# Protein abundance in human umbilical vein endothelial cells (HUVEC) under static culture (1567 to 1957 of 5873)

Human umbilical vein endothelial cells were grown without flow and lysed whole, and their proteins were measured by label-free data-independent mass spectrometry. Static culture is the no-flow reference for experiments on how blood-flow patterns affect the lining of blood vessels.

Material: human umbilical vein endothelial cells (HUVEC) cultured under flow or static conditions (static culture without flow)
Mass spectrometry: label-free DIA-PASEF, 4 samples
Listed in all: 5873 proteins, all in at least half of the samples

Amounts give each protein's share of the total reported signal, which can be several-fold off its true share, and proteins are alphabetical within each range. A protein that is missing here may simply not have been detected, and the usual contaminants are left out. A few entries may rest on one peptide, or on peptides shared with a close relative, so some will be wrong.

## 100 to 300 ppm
ACAD9 – Complex I assembly factor ACAD9, mitochondrial [Q9H845]
ACADM – Medium-chain specific acyl-CoA dehydrogenase, mitochondrial [P11310]
ACP2 – Lysosomal acid phosphatase [P11117]
ADAR – Double-stranded RNA-specific adenosine deaminase [P55265]
ALG8 – Dolichyl pyrophosphate Glc1Man9GlcNAc2 alpha-1,3-glucosyltransferase [Q9BVK2]
AMPD2 – AMP deaminase 2 [Q01433]
ARHGAP17 – Rho GTPase-activating protein 17 [Q68EM7]
ASCC3 – Activating signal cointegrator 1 complex subunit 3 [Q8N3C0]
ATP5MG – ATP synthase F(0) complex subunit g, mitochondrial [O75964]
ATP6V0C – V-type proton ATPase 16 kDa proteolipid subunit c [P27449]
AVEN – Cell death regulator Aven [Q9NQS1]
BAG6 – Large proline-rich protein BAG6 [P46379]
BDH2 – Dehydrogenase/reductase SDR family member 6 [Q9BUT1]
BMX – Cytoplasmic tyrosine-protein kinase BMX [P51813]
CAST – Calpastatin [P20810]
CCS – Copper chaperone for superoxide dismutase [O14618]
CD109 – CD109 antigen [Q6YHK3]
CEP170 – Centrosomal protein of 170 kDa [Q5SW79]
CHRNE – Acetylcholine receptor subunit epsilon [Q04844]
COPS6 – COP9 signalosome complex subunit 6 [Q7L5N1]
CRYZ – Quinone oxidoreductase [Q08257]
CTBP1 – C-terminal-binding protein 1 [Q13363]
DCAF7 – DDB1- and CUL4-associated factor 7 [P61962]
DCXR – L-xylulose reductase [Q7Z4W1]
DDX19A – ATP-dependent RNA helicase DDX19A [Q9NUU7]
DENR – Density-regulated protein [O43583]
DFFA – DNA fragmentation factor subunit alpha [O00273]
DKC1 – H/ACA ribonucleoprotein complex subunit DKC1 [O60832]
ECI1 – Enoyl-CoA delta isomerase 1, mitochondrial [P42126]
ECSCR – Endothelial cell-specific chemotaxis regulator [Q19T08]
EIF3H – Eukaryotic translation initiation factor 3 subunit H [O15372]
EMC7 – Endoplasmic reticulum membrane protein complex subunit 7 [Q9NPA0]
G3BP2 – Ras GTPase-activating protein-binding protein 2 [Q9UN86]
GIMAP1 – GTPase IMAP family member 1 [Q8WWP7]
GPD1L – Glycerol-3-phosphate dehydrogenase 1-like protein [Q8N335]
GPKOW – G-patch domain and KOW motifs-containing protein [Q92917]
GRIPAP1 – GRIP1-associated protein 1 [Q4V328]
HDAC2 – Histone deacetylase 2 [Q92769]
HDGFL3 – Hepatoma-derived growth factor-related protein 3 [Q9Y3E1]
HIBADH – 3-hydroxyisobutyrate dehydrogenase, mitochondrial [P31937]
HLA-A – HLA class I histocompatibility antigen, A alpha chain [P04439]
ICAM1 – Intercellular adhesion molecule 1 [P05362]
KPNA3 – Importin subunit alpha-4 [O00505]
LAMTOR5 – Ragulator complex protein LAMTOR5 [O43504]
LRRC57 – Leucine-rich repeat-containing protein 57 [Q8N9N7]
MIA2 – Melanoma inhibitory activity protein 2 [Q96PC5]
MIB2 – E3 ubiquitin-protein ligase MIB2 [Q96AX9]
MPI – Mannose-6-phosphate isomerase [P34949]
MRPL18 – Large ribosomal subunit protein uL18m [Q9H0U6]
MRPL45 – Large ribosomal subunit protein mL45 [Q9BRJ2]
MT-ND1 – NADH-ubiquinone oxidoreductase chain 1 [P03886]
NDUFB3 – NADH dehydrogenase [ubiquinone] 1 beta subcomplex subunit 3 [O43676]
NDUFB4 – NADH dehydrogenase [ubiquinone] 1 beta subcomplex subunit 4 [O95168]
NDUFS7 – NADH dehydrogenase [ubiquinone] iron-sulfur protein 7, mitochondrial [O75251]
NUP107 – Nuclear pore complex protein Nup107 [P57740]
NXN – Nucleoredoxin [Q6DKJ4]
OXSR1 – Serine/threonine-protein kinase OSR1 [O95747]
PCYT1A – Choline-phosphate cytidylyltransferase A [P49585]
PI4KA – Phosphatidylinositol 4-kinase alpha [P42356]
PLPP6 – Polyisoprenoid diphosphate/phosphate phosphohydrolase PLPP6 [Q8IY26]
PMPCA – Mitochondrial-processing peptidase subunit alpha [Q10713]
PRKAA1 – 5'-AMP-activated protein kinase catalytic subunit alpha-1 [Q13131]
PVR – Poliovirus receptor [P15151]
PYCR2 – Pyrroline-5-carboxylate reductase 2 [Q96C36]
RAP1GDS1 – Rap1 GTPase-GDP dissociation stimulator 1 [P52306]
ROCK1 – Rho-associated protein kinase 1 [Q13464]
RRAGC – Ras-related GTP-binding protein C [Q9HB90]
SDHA – Succinate dehydrogenase [ubiquinone] flavoprotein subunit, mitochondrial [P31040]
SERPINB1 – Leukocyte elastase inhibitor [P30740]
SH3PXD2B – SH3 and PX domain-containing protein 2B [A1X283]
SMARCA5 – SWI/SNF-related matrix-associated actin-dependent regulator of chromatin subfamily A member 5 [O60264]
SRGN – Serglycin [P10124]
STX12 – Syntaxin-12 [Q86Y82]
SYNPO – Synaptopodin [Q8N3V7]
TCEA1 – Transcription elongation factor A protein 1 [P23193]
TFAM – Transcription factor A, mitochondrial [Q00059]
TM9SF3 – Transmembrane 9 superfamily member 3 [Q9HD45]
TNS1 – Tensin-1 [Q9HBL0]
UBE2R2 – Ubiquitin-conjugating enzyme E2 R2 [Q712K3]
USP7 – Ubiquitin carboxyl-terminal hydrolase 7 [Q93009]
XPO1 – Exportin-1 [O14980]
YKT6 – Synaptobrevin homolog YKT6 [O15498]

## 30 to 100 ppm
AARS2 – Alanine--tRNA ligase, mitochondrial [Q5JTZ9]
ABCC1 – Multidrug resistance-associated protein 1 [P33527]
ABCF2 – ATP-binding cassette sub-family F member 2 [Q9UG63]
ABHD10 – Palmitoyl-protein thioesterase ABHD10, mitochondrial [Q9NUJ1]
ABHD14B – Putative protein-lysine deacylase ABHD14B [Q96IU4]
ACTB – Actin, cytoplasmic 1 [P60709]
ACTL6A – Actin-like protein 6A [O96019]
ADA – Adenosine deaminase [P00813]
ADAM10 – Disintegrin and metalloproteinase domain-containing protein 10 [O14672]
ADSL – Adenylosuccinate lyase [P30566]
AGRN – Agrin [O00468]
AIMP1 – Aminoacyl tRNA synthase complex-interacting multifunctional protein 1 [Q12904]
ALCAM – CD166 antigen [Q13740]
ALG5 – Dolichyl-phosphate beta-glucosyltransferase [Q9Y673]
ANGPTL4 – Angiopoietin-related protein 4 [Q9BY76]
ANKEF1 – Ankyrin repeat and EF-hand domain-containing protein 1 [Q9NU02]
ANKRD17 – Ankyrin repeat domain-containing protein 17 [O75179]
APOL2 – Apolipoprotein L2 [Q9BQE5]
ARAP3 – Arf-GAP with Rho-GAP domain, ANK repeat and PH domain-containing protein 3 [Q8WWN8]
ARFGAP1 – ADP-ribosylation factor GTPase-activating protein 1 [Q8N6T3]
ARFIP1 – Arfaptin-1 [P53367]
ARHGAP18 – Rho GTPase-activating protein 18 [Q8N392]
ARHGEF2 – Rho guanine nucleotide exchange factor 2 [Q92974]
ARHGEF7 – Rho guanine nucleotide exchange factor 7 [Q14155]
ARL2 – ADP-ribosylation factor-like protein 2 [P36404]
ARL5B/ARL5A – ADP-ribosylation factor-like protein 5B [Q96KC2]
ARPC1A – Actin-related protein 2/3 complex subunit 1A [Q92747]
ARSA – Arylsulfatase A [P15289]
ATG3 – Ubiquitin-like-conjugating enzyme ATG3 [Q9NT62]
ATOX1 – Copper transport protein ATOX1 [O00244]
ATP2B1 – Plasma membrane calcium-transporting ATPase 1 [P20020]
ATP2B4 – Plasma membrane calcium-transporting ATPase 4 [P23634]
ATXN10 – Ataxin-10 [Q9UBB4]
AUP1 – Lipid droplet-regulating VLDL assembly factor AUP1 [Q9Y679]
BAZ1B – Tyrosine-protein kinase BAZ1B [Q9UIG0]
BCR – Breakpoint cluster region protein [P11274]
BGN – Biglycan [P21810]
BICD2 – Protein bicaudal D homolog 2 [Q8TD16]
BLVRB – Flavin reductase (NADPH) [P30043]
BPNT1 – 3'(2'),5'-bisphosphate nucleotidase 1 [O95861]
BTF3L4 – Transcription factor BTF3 homolog 4 [Q96K17]
BYSL – Bystin [Q13895]
C11orf98 – Uncharacterized protein C11orf98 [E9PRG8]
C1QTNF5 – Complement C1q tumor necrosis factor-related protein 5 [Q9BXJ0]
C2CD5 – C2 domain-containing protein 5 [Q86YS7]
C3 – Complement C3 [P01024]
CAB39 – Calcium-binding protein 39 [Q9Y376]
CAMK2D – Calcium/calmodulin-dependent protein kinase type II subunit delta [Q13557]
CAVIN3 – Caveolae-associated protein 3 [Q969G5]
CCDC50 – Coiled-coil domain-containing protein 50 [Q8IVM0]
CDH2 – Cadherin-2 [P19022]
CDK17 – Cyclin-dependent kinase 17 [Q00537]
CDS2 – Phosphatidate cytidylyltransferase 2 [O95674]
CEMIP2 – Cell surface hyaluronidase CEMIP2 [Q9UHN6]
CERS2 – Ceramide synthase 2 [Q96G23]
CFAP20 – Cilia- and flagella-associated protein 20 [Q9Y6A4]
CHMP4B – Charged multivesicular body protein 4b [Q9H444]
CMAS – N-acylneuraminate cytidylyltransferase [Q8NFW8]
CNPY4 – Protein canopy homolog 4 [Q8N129]
COPS2 – COP9 signalosome complex subunit 2 [P61201]
COPS5 – COP9 signalosome complex subunit 5 [Q92905]
CPOX – Oxygen-dependent coproporphyrinogen-III oxidase, mitochondrial [P36551]
CPSF7 – Cleavage and polyadenylation specificity factor subunit 7 [Q8N684]
CRK – Adapter molecule crk [P46108]
CSNK2B – Casein kinase II subunit beta [P67870]
CSTF2 – Cleavage stimulation factor subunit 2 [P33240]
CTHRC1 – Collagen triple helix repeat-containing protein 1 [Q96CG8]
CTTNBP2NL – CTTNBP2 N-terminal-like protein [Q9P2B4]
CUL2 – Cullin-2 [Q13617]
CUL5 – Cullin-5 [Q93034]
DAP3 – Small ribosomal subunit protein mS29 [P51398]
DARS2 – Aspartate--tRNA ligase, mitochondrial [Q6PI48]
DBR1 – Lariat debranching enzyme [Q9UK59]
DCTD – Deoxycytidylate deaminase [P32321]
DCTPP1 – dCTP pyrophosphatase 1 [Q9H773]
DDX6 – Probable ATP-dependent RNA helicase DDX6 [P26196]
DGKA – Diacylglycerol kinase alpha [P23743]
DHRS7 – Dehydrogenase/reductase SDR family member 7 [Q9Y394]
DIAPH1 – Protein diaphanous homolog 1 [O60610]
DNAJA4 – DnaJ homolog subfamily A member 4 [Q8WW22]
DNAJC10 – DnaJ homolog subfamily C member 10 [Q8IXB1]
DNAJC13 – DnaJ homolog subfamily C member 13 [O75165]
DNAJC9 – DnaJ homolog subfamily C member 9 [Q8WXX5]
DNPEP – Aspartyl aminopeptidase [Q9ULA0]
DRG2 – Developmentally-regulated GTP-binding protein 2 [P55039]
DUSP3 – Dual specificity protein phosphatase 3 [P51452]
EBNA1BP2 – Probable rRNA-processing protein EBP2 [Q99848]
EDC4 – Enhancer of mRNA-decapping protein 4 [Q6P2E9]
EFEMP1 – EGF-containing fibulin-like extracellular matrix protein 1 [Q12805]
EIF2AK2 – Interferon-induced, double-stranded RNA-activated protein kinase [P19525]
ELP3 – Elongator complex protein 3 [Q9H9T3]
EMC2 – ER membrane protein complex subunit 2 [Q15006]
EMC6 – ER membrane protein complex subunit 6 [Q9BV81]
ENOPH1 – Enolase-phosphatase E1 [Q9UHY7]
EPB41L2 – Band 4.1-like protein 2 [O43491]
EPHA2 – Ephrin type-A receptor 2 [P29317]
ERG28 – Ergosterol biosynthetic protein 28 homolog [Q9UKR5]
ETFDH – Electron transfer flavoprotein-ubiquinone oxidoreductase, mitochondrial [Q16134]
EXOC7 – Exocyst complex component 7 [Q9UPT5]
FAM120A – Constitutive coactivator of PPAR-gamma-like protein 1 [Q9NZB2]
FAM50A – Protein FAM50A [Q14320]
FAM98B – Protein FAM98B [Q52LJ0]
FBLN1 – Fibulin-1 [P23142]
FCGRT – IgG receptor FcRn large subunit p51 [P55899]
FGD5 – FYVE, RhoGEF and PH domain-containing protein 5 [Q6ZNL6]
FHOD1 – FH1/FH2 domain-containing protein 1 [Q9Y613]
FKBP2 – Peptidyl-prolyl cis-trans isomerase FKBP2 [P26885]
FKBP5 – Peptidyl-prolyl cis-trans isomerase FKBP5 [Q13451]
FNBP1L – Formin-binding protein 1-like [Q5T0N5]
FOXK1 – Forkhead box protein K1 [P85037]
FTH1 – Ferritin heavy chain [P02794]
GALNT2 – Polypeptide N-acetylgalactosaminyltransferase 2 [Q10471]
GATD3 – Glutamine amidotransferase-like class 1 domain-containing protein 3, mitochondrial [P0DPI2]
GCLM – Glutamate--cysteine ligase regulatory subunit [P48507]
GFM1 – Elongation factor G, mitochondrial [Q96RP9]
GGCT – Gamma-glutamylcyclotransferase [O75223]
GHITM – Growth hormone-inducible transmembrane protein [Q9H3K2]
GIMAP4 – GTPase IMAP family member 4 [Q9NUV9]
GMPPB – Mannose-1-phosphate guanylyltransferase catalytic subunit beta [Q9Y5P6]
GOSR2 – Golgi SNAP receptor complex member 2 [O14653]
GSTM2 – Glutathione S-transferase Mu 2 [P28161]
HDGFL2 – Hepatoma-derived growth factor-related protein 2 [Q7Z4V5]
HHIP – Hedgehog-interacting protein [Q96QV1]
HINT2 – Adenosine 5'-monophosphoramidase HINT2 [Q9BX68]
HMGA2 – High mobility group protein HMGI-C [P52926]
HNRNPH2 – Heterogeneous nuclear ribonucleoprotein H2 [P55795]
HOMER3 – Homer protein homolog 3 [Q9NSC5]
HS1BP3 – HCLS1-binding protein 3 [Q53T59]
HSP90AA4P – Putative heat shock protein HSP 90-alpha A4 [Q58FG1]
IDH3G – Isocitrate dehydrogenase [NAD] subunit gamma, mitochondrial [P51553]
IFITM3 – Interferon-induced transmembrane protein 3 [Q01628]
IGFBP7 – Insulin-like growth factor-binding protein 7 [Q16270]
IMPA1 – Inositol monophosphatase 1 [P29218]
INF2 – Inverted formin-2 [Q27J81]
IRGQ – Immunity-related GTPase family Q protein [Q8WZA9]
IST1 – IST1 homolog [P53990]
ITGA3 – Integrin alpha-3 [P26006]
ITPA – Inosine triphosphate pyrophosphatase [Q9BY32]
ITPR2 – Inositol 1,4,5-trisphosphate-gated calcium channel ITPR2 [Q14571]
IVD – Isovaleryl-CoA dehydrogenase, mitochondrial [P26440]
KPNA2 – Importin subunit alpha-1 [P52292]
L3HYPDH – Trans-3-hydroxy-L-proline dehydratase [Q96EM0]
LANCL1 – Glutathione S-transferase LANCL1 [O43813]
LNPEP – Leucyl-cystinyl aminopeptidase [Q9UIQ6]
LOXHD1 – Lipoxygenase homology domain-containing protein 1 [Q8IVV2]
LPCAT2 – Lysophosphatidylcholine acyltransferase 2 [Q7L5N7]
LRRC14 – Leucine-rich repeat-containing protein 14 [Q15048]
LRRC40 – Leucine-rich repeat-containing protein 40 [Q9H9A6]
LSM2 – U6 snRNA-associated Sm-like protein LSm2 [Q9Y333]
LSS – Lanosterol synthase [P48449]
LUC7L – Putative RNA-binding protein Luc7-like 1 [Q9NQ29]
LUC7L2 – Putative RNA-binding protein Luc7-like 2 [Q9Y383]
MACROD1 – ADP-ribose glycohydrolase MACROD1 [Q9BQ69]
MAN1A1 – Mannosyl-oligosaccharide 1,2-alpha-mannosidase IA [P33908]
MAP2K1 – Dual specificity mitogen-activated protein kinase kinase 1 [Q02750]
MAPK14 – Mitogen-activated protein kinase 14 [Q16539]
MAPRE3 – Microtubule-associated protein RP/EB family member 3 [Q9UPY8]
MCM3 – DNA replication licensing factor MCM3 [P25205]
MCM6 – DNA replication licensing factor MCM6 [Q14566]
MEMO1 – Protein MEMO1 [Q9Y316]
MMS19 – MMS19 nucleotide excision repair protein homolog [Q96T76]
MOB2 – MOB kinase activator 2 [Q70IA6]
MOV10 – Helicase MOV-10 [Q9HCE1]
MRPL17 – Large ribosomal subunit protein bL17m [Q9NRX2]
MRPL23 – Large ribosomal subunit protein uL23m [Q16540]
MRPL4 – Large ribosomal subunit protein uL4m [Q9BYD3]
MRPL43 – Large ribosomal subunit protein mL43 [Q8N983]
MRPS22 – Small ribosomal subunit protein mS22 [P82650]
MT-CO1 – Cytochrome c oxidase subunit 1 [P00395]
MTCH1 – Mitochondrial carrier homolog 1 [Q9NZJ7]
MTCL2 – Microtubule cross-linking factor 2 [O94964]
MVD – Diphosphomevalonate decarboxylase [P53602]
MYCBP – c-Myc-binding protein [Q99417]
MYEF2 – Myelin expression factor 2 [Q9P2K5]
MYO1B – Unconventional myosin-Ib [O43795]
NAT10 – RNA cytidine acetyltransferase [Q9H0A0]
NDUFA10 – NADH dehydrogenase [ubiquinone] 1 alpha subcomplex subunit 10, mitochondrial [O95299]
NDUFA12 – NADH dehydrogenase [ubiquinone] 1 alpha subcomplex subunit 12 [Q9UI09]
NDUFA5 – NADH dehydrogenase [ubiquinone] 1 alpha subcomplex subunit 5 [Q16718]
NDUFA6 – NADH dehydrogenase [ubiquinone] 1 alpha subcomplex subunit 6 [P56556]
NDUFB11 – NADH dehydrogenase [ubiquinone] 1 beta subcomplex subunit 11, mitochondrial [Q9NX14]
NDUFS5 – NADH dehydrogenase [ubiquinone] iron-sulfur protein 5 [O43920]
NECTIN2 – Nectin-2 [Q92692]
NID1 – Nidogen-1 [P14543]
NIT2 – Omega-amidase NIT2 [Q9NQR4]
NOC2L – Nucleolar complex protein 2 homolog [Q9Y3T9]
NRM – Nurim [Q8IXM6]
NRP1 – Neuropilin-1 [O14786]
NUBP2 – Cytosolic Fe-S cluster assembly factor NUBP2 [Q9Y5Y2]
NUCB2 – Nucleobindin-2 [P80303]
NUDT3 – Diphosphoinositol polyphosphate phosphohydrolase 1 [O95989]
NUP133 – Nuclear pore complex protein Nup133 [Q8WUM0]
NUP160 – Nuclear pore complex protein Nup160 [Q12769]
NUP205 – Nuclear pore complex protein Nup205 [Q92621]
NUP54 – Nucleoporin p54 [Q7Z3B4]
NUP88 – Nuclear pore complex protein Nup88 [Q99567]
OGA – Protein O-GlcNAcase [O60502]
P3H3 – Prolyl 3-hydroxylase 3 [Q8IVL6]
PAFAH1B2 – Platelet-activating factor acetylhydrolase IB subunit alpha2 [P68402]
PARVA – Alpha-parvin [Q9NVD7]
PARVB – Beta-parvin [Q9HBI1]
PCBD1 – Pterin-4-alpha-carbinolamine dehydratase [P61457]
PFDN4 – Prefoldin subunit 4 [Q9NQP4]
PFDN6 – Prefoldin subunit 6 [O15212]
PGM1 – Phosphoglucomutase-1 [P36871]
PGP – Glycerol-3-phosphate phosphatase [A6NDG6]
PIN1 – Peptidyl-prolyl cis-trans isomerase NIMA-interacting 1 [Q13526]
PKN2 – Serine/threonine-protein kinase N2 [Q16513]
PLCG1 – 1-phosphatidylinositol 4,5-bisphosphate phosphodiesterase gamma-1 [P19174]
PLXNA2 – Plexin-A2 [O75051]
PNPT1 – Polyribonucleotide nucleotidyltransferase 1, mitochondrial [Q8TCS8]
POFUT1 – GDP-fucose protein O-fucosyltransferase 1 [Q9H488]
POLR1C – DNA-directed RNA polymerases I and III subunit RPAC1 [O15160]
POLR2K – DNA-directed RNA polymerases I, II, and III subunit RPABC4 [P53803]
PON2 – Serum paraoxonase/arylesterase 2 [Q15165]
PPCS – Phosphopantothenate--cysteine ligase [Q9HAB8]
PPP1R12A – Protein phosphatase 1 regulatory subunit 12A [O14974]
PRKAG1 – 5'-AMP-activated protein kinase subunit gamma-1 [P54619]
PRKRA – Interferon-inducible double-stranded RNA-dependent protein kinase activator A [O75569]
PRPF6 – Pre-mRNA-processing factor 6 [O94906]
PRPSAP1 – Phosphoribosyl pyrophosphate synthase-associated protein 1 [Q14558]
PRRC1 – Protein PRRC1 [Q96M27]
PSMD10 – 26S proteasome non-ATPase regulatory subunit 10 [O75832]
PSMD9 – 26S proteasome non-ATPase regulatory subunit 9 [O00233]
PTGFRN – Prostaglandin F2 receptor negative regulator [Q9P2B2]
PUS7 – Pseudouridylate synthase 7 homolog [Q96PZ0]
PYCR1 – Pyrroline-5-carboxylate reductase 1, mitochondrial [P32322]
PYM1 – Partner of Y14 and mago [Q9BRP8]
QDPR – Dihydropteridine reductase [P09417]
RAB11FIP5 – Rab11 family-interacting protein 5 [Q9BXF6]
RAB21 – Ras-related protein Rab-21 [Q9UL25]
RAB32 – Ras-related protein Rab-32 [Q13637]
RAB8A – Ras-related protein Rab-8A [P61006]
RABGGTB – Geranylgeranyl transferase type-2 subunit beta [P53611]
RABL6 – Rab-like protein 6 [Q3YEC7]
RANBP3 – Ran-binding protein 3 [Q9H6Z4]
RBM17 – Splicing factor 45 [Q96I25]
RBM26 – RNA-binding protein 26 [Q5T8P6]
RBM42 – RNA-binding protein 42 [Q9BTD8]
RBX1 – E3 ubiquitin-protein ligase RBX1 [P62877]
RCC2 – Protein RCC2 [Q9P258]
RIC8A – Chaperone Ric-8A [Q9NPQ8]
RPA1 – Replication protein A 70 kDa DNA-binding subunit [P27694]
RPE – Ribulose-phosphate 3-epimerase [Q96AT9]
RTCA – RNA 3'-terminal phosphate cyclase [O00442]
SAMHD1 – Deoxynucleoside triphosphate triphosphohydrolase SAMHD1 [Q9Y3Z3]
SAR1B – Small COPII coat GTPase SAR1B [Q9Y6B6]
SDF2 – Stromal cell-derived factor 2 [Q99470]
SDHB – Succinate dehydrogenase [ubiquinone] iron-sulfur subunit, mitochondrial [P21912]
SEC16A – Protein transport protein Sec16A [O15027]
SEC63 – Translocation protein SEC63 homolog [Q9UGP8]
SF3B6 – Splicing factor 3B subunit 6 [Q9Y3B4]
SH2D3C – SH2 domain-containing protein 3C [Q8N5H7]
SLC26A6 – Solute carrier family 26 member 6 [Q9BXS9]
SLC3A2 – Amino acid transporter heavy chain SLC3A2 [P08195]
SLK – STE20-like serine/threonine-protein kinase [Q9H2G2]
SMAGP – Small cell adhesion glycoprotein [Q0VAQ4]
SMS – Spermine synthase [P52788]
SORD – Sorbitol dehydrogenase [Q00796]
SP100 – Nuclear autoantigen Sp-100 [P23497]
SPART – Spartin [Q8N0X7]
SPOCK1 – Testican-1 [Q08629]
SPR – Sepiapterin reductase [P35270]
SPTLC1 – Serine palmitoyltransferase 1 [O15269]
SPTLC2 – Serine palmitoyltransferase 2 [O15270]
SQSTM1 – Sequestosome-1 [Q13501]
SRP54 – Signal recognition particle subunit SRP54 [P61011]
SRP68 – Signal recognition particle subunit SRP68 [Q9UHB9]
SRP72 – Signal recognition particle subunit SRP72 [O76094]
SRRT – Serrate RNA effector molecule homolog [Q9BXP5]
SRSF10 – Serine/arginine-rich splicing factor 10 [O75494]
SRSF5 – Serine/arginine-rich splicing factor 5 [Q13243]
SRXN1 – Sulfiredoxin-1 [Q9BYN0]
STAU1 – Double-stranded RNA-binding protein Staufen homolog 1 [O95793]
STK24 – Serine/threonine-protein kinase 24 [Q9Y6E0]
SUMF2 – Inactive C-alpha-formylglycine-generating enzyme 2 [Q8NBJ7]
SUMO3/SUMO2/SUMO4 – Small ubiquitin-related modifier 3 [P55854]
SYPL1 – Synaptophysin-like protein 1 [Q16563]
TACC1 – Transforming acidic coiled-coil-containing protein 1 [O75410]
TAGLN – Transgelin [Q01995]
TBCD – Tubulin-specific chaperone D [Q9BTW9]
TBL2 – Transducin beta-like protein 2 [Q9Y4P3]
TCIRG1 – V-type proton ATPase 116 kDa subunit a 3 [Q13488]
TMCO1 – Calcium load-activated calcium channel [Q9UM00]
TMED4 – Transmembrane emp24 domain-containing protein 4 [Q7Z7H5]
TMEM214 – Transmembrane protein 214 [Q6NUQ4]
TMEM263 – Transmembrane protein 263 [Q8WUH6]
TMEM30A – Cell cycle control protein 50A [Q9NV96]
TMEM65 – Transmembrane protein 65 [Q6PI78]
TOP2B – DNA topoisomerase 2-beta [Q02880]
TOR1A – Torsin-1A [O14656]
TOR1AIP2 – Torsin-1A-interacting protein 2 [Q8NFQ8]
TRIP6 – Thyroid receptor-interacting protein 6 [Q15654]
TTN – Titin [Q8WZ42]
UBFD1 – Ubiquitin domain-containing protein UBFD1 [O14562]
UBR4 – E3 ubiquitin-protein ligase UBR4 [Q5T4S7]
UMPS – Uridine 5'-monophosphate synthase [P11172]
USP9X – Ubiquitin carboxyl-terminal hydrolase 9X [Q93008]
VCPIP1 – Deubiquitinating protein VCPIP1 [Q96JH7]
VPS52 – Vacuolar protein sorting-associated protein 52 homolog [Q8N1B4]
WDR18 – WD repeat-containing protein 18 [Q9BV38]
WDR36 – WD repeat-containing protein 36 [Q8NI36]
WDR77 – Methylosome protein WDR77 [Q9BQA1]
WRNIP1 – ATPase WRNIP1 [Q96S55]
XRN2 – 5'-3' exoribonuclease 2 [Q9H0D6]
XXYLT1 – Xyloside xylosyltransferase 1 [Q8NBI6]
YIF1B – Protein YIF1B [Q5BJH7]
YLPM1 – YLP motif-containing protein 1 [P49750]
ZMPSTE24 – CAAX prenyl protease 1 homolog [O75844]